## leuC – 3-isopropylmalate dehydratase large subunit, Pseudomonas aeruginosa

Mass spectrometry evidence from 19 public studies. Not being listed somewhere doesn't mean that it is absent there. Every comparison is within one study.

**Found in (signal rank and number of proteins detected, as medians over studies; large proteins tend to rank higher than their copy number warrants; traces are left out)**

• intracellular in epithelial cells (Pseudomonas aeruginosa with Homo sapiens) — rank 870 of 4200 (1 study)
• cultured cells (Pseudomonas aeruginosa with Pseudomonas phage WCHPA-P1) — rank 850 of 3400 (1 study)
• cultured cells — rank 1000 of 2800 (16 studies, middle half 750 to 1500)
• cultured cells (Pseudomonas aeruginosa with Pseudomonas phage phiKZ) — rank 1200 of 3000 (2 studies)

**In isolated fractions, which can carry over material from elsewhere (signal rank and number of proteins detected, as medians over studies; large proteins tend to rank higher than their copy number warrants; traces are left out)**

• cultured cells, polyphosphate granule-enriched pellet — rank 140 of 720 (1 study)

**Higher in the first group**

• nutrient-replete growth vs 48 h nitrogen starvation, in Pseudomonas aeruginosa UCBPP-PA14 cells in MOPS minimal medium: 3.2x (n=4)

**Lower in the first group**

• 10 µM calprotectin vs untreated, in Pseudomonas aeruginosa PA14 cells grown in metal-replete chemically defined medium: 2.3x (n=5)
• carbenicillin (4 h) vs untreated 4 h control, in Pseudomonas aeruginosa clinical isolate LESB58 grown in cation-adjusted Mueller-Hinton broth: 1.8x (n=4)

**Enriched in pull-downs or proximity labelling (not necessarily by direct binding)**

• heme probe IW39 vs DMSO, cells grown in minimal medium, in probe-labelled, biotin-enriched proteins from Pseudomonas aeruginosa PAO1 cells: 2.2x (n=4)